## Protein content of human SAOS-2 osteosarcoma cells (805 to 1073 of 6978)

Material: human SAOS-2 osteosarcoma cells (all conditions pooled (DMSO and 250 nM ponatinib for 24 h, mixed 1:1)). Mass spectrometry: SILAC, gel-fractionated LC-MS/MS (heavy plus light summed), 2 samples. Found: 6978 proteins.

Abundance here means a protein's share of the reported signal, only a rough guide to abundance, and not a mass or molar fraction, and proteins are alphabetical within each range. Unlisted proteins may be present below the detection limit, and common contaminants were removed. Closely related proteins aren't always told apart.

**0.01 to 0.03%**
gene	protein name
ABHD10	Palmitoyl-protein thioesterase ABHD10, mitochondrial
ACTL6A	Actin-like protein 6A
ADK	Adenosine kinase
ADSL	Adenylosuccinate lyase
AFG3L2	Mitochondrial inner membrane m-AAA protease component AFG3L2
AIMP1	Aminoacyl tRNA synthase complex-interacting multifunctional protein 1
AK4	Adenylate kinase 4, mitochondrial
AKR7A2	Aflatoxin B1 aldehyde reductase member 2
ANKLE2	Ankyrin repeat and LEM domain-containing protein 2
AP2M1	AP-2 complex subunit mu
AP3D1	AP-3 complex subunit delta-1
ARHGEF1	Rho guanine nucleotide exchange factor 1
ARPC1A	Actin-related protein 2/3 complex subunit 1A
ARPC5	Actin-related protein 2/3 complex subunit 5
ASPSCR1	Tether containing UBX domain for GLUT4
ATL1	Atlastin-1
ATP1B3	Sodium/potassium-transporting ATPase subunit beta-3
ATP6V1B2	V-type proton ATPase subunit B, brain isoform
ATXN2L	Ataxin-2-like protein
BAG3	BAG family molecular chaperone regulator 3
BAX	Apoptosis regulator BAX
BCAT1	Branched-chain-amino-acid aminotransferase, cytosolic
BCLAF1	Bcl-2-associated transcription factor 1
BLVRB	Flavin reductase (NADPH)
BTF3L4	Transcription factor BTF3 homolog 4
BUB3	Mitotic checkpoint protein BUB3
CALU	Calumenin
CAP1	Adenylyl cyclase-associated protein 1
CAP2	Adenylyl cyclase-associated protein 2
CARHSP1	Calcium-regulated heat-stable protein 1
CASK	Peripheral plasma membrane protein CASK
CAT	Catalase
CCAR2	Cell cycle and apoptosis regulator protein 2
CDC5L	Cell division cycle 5-like protein
CDK4	Cyclin-dependent kinase 4
CHD1L	Chromodomain-helicase-DNA-binding protein 1-like
CHORDC1	Cysteine and histidine-rich domain-containing protein 1
CLPTM1	Putative lipid scramblase CLPTM1
CLTA	Clathrin light chain A
CNP	2',3'-cyclic-nucleotide 3'-phosphodiesterase
COL5A2	Collagen alpha-2(V) chain
COPS2	COP9 signalosome complex subunit 2
CORO1B	Coronin-1B
COX4I1	Cytochrome c oxidase subunit 4 isoform 1, mitochondrial
CPT2	Carnitine O-palmitoyltransferase 2, mitochondrial
CROCC	Rootletin
CSNK2A1	Casein kinase II subunit alpha
CSRP2	Cysteine and glycine-rich protein 2
CTTN	Src substrate cortactin
CUL1	Cullin-1
CYFIP1	Cytoplasmic FMR1-interacting protein 1
CYP51A1	Lanosterol 14-alpha demethylase
DAD1	Dolichyl-diphosphooligosaccharide--protein glycosyltransferase subunit DAD1
DDX23	Probable ATP-dependent RNA helicase DDX23
DDX39B	Spliceosome RNA helicase DDX39B
DDX46	Probable ATP-dependent RNA helicase DDX46
DECR1	2,4-dienoyl-CoA reductase [(3E)-enoyl-CoA-producing], mitochondrial
DHX30	ATP-dependent RNA helicase DHX30
DLAT	Dihydrolipoyllysine-residue acetyltransferase component of pyruvate dehydrogenase complex, mitochondrial
DNAJA1	DnaJ homolog subfamily A member 1
DNAJA2	DnaJ homolog subfamily A member 2
DNAJC13	DnaJ homolog subfamily C member 13
DNAJC7	DnaJ homolog subfamily C member 7
DNAJC8	DnaJ homolog subfamily C member 8
DNMT1	DNA (cytosine-5)-methyltransferase 1
DPM1	Dolichol-phosphate mannosyltransferase subunit 1
DPYSL5	Dihydropyrimidinase-related protein 5
EDC4	Enhancer of mRNA-decapping protein 4
EIF1AX/EIF1AY	Eukaryotic translation initiation factor 1A, X-chromosomal
EIF2A	Eukaryotic translation initiation factor 2A
EIF2S2	Eukaryotic translation initiation factor 2 subunit 2
EIF3G	Eukaryotic translation initiation factor 3 subunit G
EIF3H	Eukaryotic translation initiation factor 3 subunit H
EIF3K	Eukaryotic translation initiation factor 3 subunit K
EIF3M	Eukaryotic translation initiation factor 3 subunit M
EIF6	Eukaryotic translation initiation factor 6
ERAP1	Endoplasmic reticulum aminopeptidase 1
ERGIC1	Endoplasmic reticulum-Golgi intermediate compartment protein 1
ERH	Enhancer of rudimentary homolog
ETF1	Eukaryotic peptide chain release factor subunit 1
EXOSC10	Exosome complex component 10
FH	Fumarate hydratase, mitochondrial
FHL2	Four and a half LIM domains protein 2
FKBP9	Peptidyl-prolyl cis-trans isomerase FKBP9
FTH1	Ferritin heavy chain
FTL	Ferritin light chain
FTO	Alpha-ketoglutarate-dependent dioxygenase FTO
FUS	RNA-binding protein FUS
G3BP2	Ras GTPase-activating protein-binding protein 2
GALK1	Galactokinase
GAPVD1	GTPase-activating protein and VPS9 domain-containing protein 1
GATD3	Glutamine amidotransferase-like class 1 domain-containing protein 3, mitochondrial
GBE1	1,4-alpha-glucan-branching enzyme
GFM1	Elongation factor G, mitochondrial
GLG1	Golgi apparatus protein 1
GNAI2	Guanine nucleotide-binding protein G(i) subunit alpha-2
GNB1	Guanine nucleotide-binding protein G(I)/G(S)/G(T) subunit beta-1
GOPC	Golgi-associated PDZ and coiled-coil motif-containing protein
GPAA1	GPI-anchor transamidase component GPAA1
GRHPR	Glyoxylate reductase/hydroxypyruvate reductase
GTF3C1	General transcription factor 3C polypeptide 1
HAT1	Histone acetyltransferase type B catalytic subunit
HBS1L	HBS1-like protein
HDAC2	Histone deacetylase 2
HECTD1	E3 ubiquitin-protein ligase HECTD1
HK2	Hexokinase-2
HMGCS1	Hydroxymethylglutaryl-CoA synthase, cytoplasmic
HNRNPA3	Heterogeneous nuclear ribonucleoprotein A3
HNRNPAB	Heterogeneous nuclear ribonucleoprotein A/B
HSD17B12	Very-long-chain 3-oxoacyl-CoA reductase
HSP90AB4P	Putative heat shock protein HSP 90-beta 4
HSPA4L	Heat shock 70 kDa protein 4L
IDE	Insulin-degrading enzyme
IGF2BP3	Insulin-like growth factor 2 mRNA-binding protein 3
IRGQ	Immunity-related GTPase family Q protein
ITGB4	Integrin beta-4
ITGB5	Integrin beta-5
KANK2	KN motif and ankyrin repeat domain-containing protein 2
KDM1A	Lysine-specific histone demethylase 1A
KIF11	Kinesin-like protein KIF11
LBR	Delta(14)-sterol reductase LBR
LNPEP	Leucyl-cystinyl aminopeptidase
LPP	Lipoma-preferred partner
LRPAP1	Alpha-2-macroglobulin receptor-associated protein
LYPLA2	Acyl-protein thioesterase 2
MAT2B	Methionine adenosyltransferase 2 subunit beta
MDN1	Midasin
MKI67	Proliferation marker protein Ki-67
MMS19	MMS19 nucleotide excision repair protein homolog
MT-CO2	Cytochrome c oxidase subunit 2
MTHFD1L	Monofunctional C1-tetrahydrofolate synthase, mitochondrial
MTPN	Myotrophin
MTREX	Exosome RNA helicase MTR4
MYH14	Myosin-14
MYO9B	Unconventional myosin-IXb
NACA	Nascent polypeptide-associated complex subunit alpha
NANS	N-acetylneuraminate-9-phosphate synthase
NAPA	Alpha-soluble NSF attachment protein
NCAPG	Condensin complex subunit 3
NCAPH	Condensin complex subunit 2
NDRG1	Protein NDRG1
NDUFA9	NADH dehydrogenase [ubiquinone] 1 alpha subcomplex subunit 9, mitochondrial
NDUFS3	NADH dehydrogenase [ubiquinone] iron-sulfur protein 3, mitochondrial
NHERF1	Na(+)/H(+) exchange regulatory cofactor NHE-RF1
NIPSNAP3A	Protein NipSnap homolog 3A
NSDHL	Sterol-4-alpha-carboxylate 3-dehydrogenase, decarboxylating
NSUN2	RNA cytosine C(5)-methyltransferase NSUN2
NT5C2	Cytosolic purine 5'-nucleotidase
NUDT5	ADP-sugar pyrophosphatase
NUP214	Nuclear pore complex protein Nup214
NUP85	Nuclear pore complex protein Nup85
NUP98	Nuclear pore complex protein Nup98-Nup96
NXN	Nucleoredoxin
OAT	Ornithine aminotransferase, mitochondrial
OTUB1	Ubiquitin thioesterase OTUB1
P3H3	Prolyl 3-hydroxylase 3
PAFAH1B1	Platelet-activating factor acetylhydrolase IB subunit beta
PAFAH1B2	Platelet-activating factor acetylhydrolase IB subunit alpha2
PANK4	4'-phosphopantetheine phosphatase
PBXIP1	Pre-B-cell leukemia transcription factor-interacting protein 1
PDCD5	Programmed cell death protein 5
PDHA1	Pyruvate dehydrogenase E1 component subunit alpha, somatic form, mitochondrial
PDHB	Pyruvate dehydrogenase E1 component subunit beta, mitochondrial
PDS5B	Sister chromatid cohesion protein PDS5 homolog B
PFN2	Profilin-2
PGAM5	Serine/threonine-protein phosphatase PGAM5, mitochondrial
PGRMC1	Membrane-associated progesterone receptor component 1
PGRMC2	Membrane-associated progesterone receptor component 2
PITPNB	Phosphatidylinositol transfer protein beta isoform
PITRM1	Presequence protease, mitochondrial
PLAA	Phospholipase A-2-activating protein
PMVK	Phosphomevalonate kinase
PNKP	Bifunctional polynucleotide phosphatase/kinase
PNPT1	Polyribonucleotide nucleotidyltransferase 1, mitochondrial
POFUT1	GDP-fucose protein O-fucosyltransferase 1
POR	NADPH--cytochrome P450 reductase
PPP1CB	Serine/threonine-protein phosphatase PP1-beta catalytic subunit
PPP1R18	Phostensin
PPP5C	Serine/threonine-protein phosphatase 5
PRKAR2A	cAMP-dependent protein kinase type II-alpha regulatory subunit
PRKCA	Protein kinase C alpha type
PRPF6	Pre-mRNA-processing factor 6
PRPS1	Ribose-phosphate pyrophosphokinase 1
PSAP	Prosaposin
PSIP1	PC4 and SFRS1-interacting protein
PSMB5	Proteasome subunit beta type-5
PSMD14	26S proteasome non-ATPase regulatory subunit 14
PSMD8	26S proteasome non-ATPase regulatory subunit 8
PSME4	Proteasome activator complex subunit 4
PTPA	Serine/threonine-protein phosphatase 2A activator
PTPN23	Tyrosine-protein phosphatase non-receptor type 23
RAB11FIP5	Rab11 family-interacting protein 5
RAB18	Ras-related protein Rab-18
RAB1A	Ras-related protein Rab-1A
RAB1B	Ras-related protein Rab-1B
RAB2A	Ras-related protein Rab-2A
RAVER1	Ribonucleoprotein PTB-binding 1
RBBP7	Histone-binding protein RBBP7
RBM14	RNA-binding protein 14
RBM25	RNA-binding protein 25
RBM3	RNA-binding protein 3
REEP5	Receptor expression-enhancing protein 5
RHOA	Transforming protein RhoA
RPL34	Large ribosomal subunit protein eL34
RPL38	Large ribosomal subunit protein eL38
RPS21	Small ribosomal subunit protein eS21
RPS28	Small ribosomal subunit protein eS28
RPSA	Small ribosomal subunit protein uS2
RSU1	Ras suppressor protein 1
RTCA	RNA 3'-terminal phosphate cyclase
SACM1L	Phosphatidylinositol-3-phosphatase SAC1
SCFD1	Sec1 family domain-containing protein 1
SCRN1	Secernin-1
SEC11A	Signal peptidase complex catalytic subunit SEC11A
SEC13	Protein SEC13 homolog
SEC23IP	SEC23-interacting protein
SEC61A1	Protein transport protein Sec61 subunit alpha isoform 1
SERPINB6	Serpin B6
SFXN1	Sideroflexin-1
SH3BGRL	Adapter SH3BGRL
SH3BGRL3	SH3 domain-binding glutamic acid-rich-like protein 3
SH3PXD2B	SH3 and PX domain-containing protein 2B
SMARCA5	SWI/SNF-related matrix-associated actin-dependent regulator of chromatin subfamily A member 5
SMARCC1	SWI/SNF complex subunit SMARCC1
SMARCE1	SWI/SNF-related matrix-associated actin-dependent regulator of chromatin subfamily E member 1
SNRNP70	U1 small nuclear ribonucleoprotein 70 kDa
SNRPB/SNRPN	Small nuclear ribonucleoprotein-associated proteins B and B'
SNRPD3	Small nuclear ribonucleoprotein Sm D3
SNX18	Sorting nexin-18
SNX2	Sorting nexin-2
SOD2	Superoxide dismutase [Mn], mitochondrial
SSR1	Translocon-associated protein subunit alpha
STIM1	Stromal interaction molecule 1
STT3B	Dolichyl-diphosphooligosaccharide--protein glycosyltransferase subunit STT3B
SUN2	SUN domain-containing protein 2
TBC1D15	TBC1 domain family member 15
TENM2	Teneurin-2
TENM3	Teneurin-3
THOP1	Thimet oligopeptidase
TK1	Thymidine kinase, cytosolic
TMED2	Transmembrane emp24 domain-containing protein 2
TMED5	Transmembrane emp24 domain-containing protein 5
TMED9	Transmembrane emp24 domain-containing protein 9
TMEM109	Voltage-gated monoatomic cation channel TMEM109
TMEM33	Transmembrane protein 33
TMPO	Lamina-associated polypeptide 2, isoform alpha
TNFAIP2	Tumor necrosis factor alpha-induced protein 2
TOP1	DNA topoisomerase 1
TSN	Translin
TUBA1A/TUBA3E	Tubulin alpha-1A chain
TUBB4B	Tubulin beta-4B chain
TUBB6	Tubulin beta-6 chain
TXLNA	Alpha-taxilin
TXNDC12	Thioredoxin domain-containing protein 12
TXNL1	Thioredoxin-like protein 1
U2SURP	U2 snRNP-associated SURP motif-containing protein
UBE2K	Ubiquitin-conjugating enzyme E2 K
UBE4B	Ubiquitin conjugation factor E4 B
UCHL3	Ubiquitin carboxyl-terminal hydrolase isozyme L3
UFD1	Ubiquitin recognition factor in ER-associated degradation protein 1
UQCRC1	Cytochrome b-c1 complex subunit 1, mitochondrial
USP39	Ubiquitin carboxyl-terminal hydrolase 39
VAPB	Vesicle-associated membrane protein-associated protein B/C
VBP1	Prefoldin subunit 3
VPS13C	Intermembrane lipid transfer protein VPS13C
VPS29	Vacuolar protein sorting-associated protein 29
WDR64	WD repeat-containing protein 64
XPO7	Exportin-7
XRN2	5'-3' exoribonuclease 2